Title: Arabidopsis thaliana At3g19990 (Uncharacterized protein At3g19990)

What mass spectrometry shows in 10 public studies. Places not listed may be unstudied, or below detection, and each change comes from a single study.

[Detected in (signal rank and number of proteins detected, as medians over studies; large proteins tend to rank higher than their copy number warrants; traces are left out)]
* seed — rank 1200 of 7800 (1 study)
* root — rank 1700 of 7100 (2 studies, 1100 to 2300)
* dry seed — rank 1300 of 2800 (1 study)
* seedling — rank 3200 of 6200 (2 studies, 2200 to 4200)
* whole plant — rank 4500 of 7600 (2 studies, 2000 to 6900)

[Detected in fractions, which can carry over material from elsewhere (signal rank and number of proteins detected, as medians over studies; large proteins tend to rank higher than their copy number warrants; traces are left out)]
* seed, polysomes — rank 1400 of 5300 (1 study)

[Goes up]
* Cvi-0 vs Col-0, imbibed seeds, monosomal fraction — seeds of Arabidopsis thaliana accession Cvi-0 vs seeds of Arabidopsis thaliana accession Col-0 — 3.1x (n=3)
* Cvi-0 vs Col-0, imbibed seeds, polysomal fraction — seeds of Arabidopsis thaliana accession Cvi-0 vs seeds of Arabidopsis thaliana accession Col-0 — 3.4x (n=3)
* bpg2 mutant with heterozygous uS10c deletion vs wild type — 3-day-old Arabidopsis thaliana seedlings — 6.6x (n=3)
* carbon starvation vs control with carbon — Arabidopsis thaliana Col-0 plants — 2.8x (n=4)
* carbon starvation vs control with carbon, in atg5 knockout — Arabidopsis thaliana plants — 2.2x (n=4)
* nitrogen starvation vs control with nitrogen, in atg5 knockout — Arabidopsis thaliana plants — 1.5x (n=4)
* carbon starvation vs control with carbon, in atg7 knockout — Arabidopsis thaliana plants — 2.7x (n=4); this study has 2 more such comparisons

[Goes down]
* imbibed (48 h) vs freshly harvested seeds, polysomal fraction — seeds of Arabidopsis thaliana accession Col-0 — 5.4x (n=3)